Title: LOC100777287 beta-galactosidase in Glycine max [I1M0S4]

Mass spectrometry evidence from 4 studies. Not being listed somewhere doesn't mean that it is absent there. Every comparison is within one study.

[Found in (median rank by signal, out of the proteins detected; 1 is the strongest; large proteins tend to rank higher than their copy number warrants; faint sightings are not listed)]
- root: #1500 of 5500 (1 study)
- seed: #2100 of 3500 (1 study)
- leaf: #3400 of 7200 (1 study)
- alternative protein food: #2900 of 4300 (1 study)